**Cleft lip and palate transmembrane protein 1 homolog (C36B7.6) in Caenorhabditis elegans [Q966P8]**

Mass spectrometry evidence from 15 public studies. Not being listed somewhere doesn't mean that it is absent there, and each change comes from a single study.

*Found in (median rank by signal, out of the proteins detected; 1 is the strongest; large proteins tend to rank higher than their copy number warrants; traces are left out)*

  whole animal [no. 1900 of 5500 (2 studies, 1600 to 2300)]
  larva [no. 1800 of 3300 (1 study)]
  young adult [no. 2600 of 5200 (2 studies, 1800 to 3400)]
  whole organism [no. 2400 of 4400 (4 studies, 2000 to 3300)]
  whole body [no. 3300 of 5100 (3 studies, 3100 to 3300)]

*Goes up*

  L3 larvae (exiting dauer) vs dauer larvae [whole daf-2(e1370) mutant Caenorhabditis elegans larvae]: 9.9-fold (n=3)
  day 15 vs day 1 of adulthood, wild type [whole adult C. elegans worms]: 2-fold (n=4)

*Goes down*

  UV-B (60 mJ/cm2, 6 h) vs mock treatment [whole L1 larvae of Caenorhabditis elegans (wild type N2)]: 2.6-fold (n=5)
  UV-B (60 mJ/cm2, 6 h) vs mock treatment [whole L1 larvae of Caenorhabditis elegans lin-52(n771) mutants]: 2.6-fold (n=5)
  daf-2(e1370) vs wild type, both at day 15 of adulthood [whole adult C. elegans worms]: 4.4-fold (n=4)

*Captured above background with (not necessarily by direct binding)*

  SUTU-7::TurboID pull-down vs rab-3 promoter TurboID control pull-down [streptavidin pull-downs from whole-worm lysates of Caenorhabditis elegans]: 8.9-fold (n=3)
  SUTU-7::TurboID pull-down vs SEC-61.B TurboID control [streptavidin pull-downs of biotinylated proteins from whole L4/young adult Caenorhabditis elegans MP3 strain]: 3.4-fold (n=3)
  SUTU-7::TurboID pull-down in maco-1 mutant vs SEC-61.B TurboID control [streptavidin pull-downs of biotinylated proteins from whole L4/young adult Caenorhabditis elegans MP3 strain]: 3.2-fold (n=3)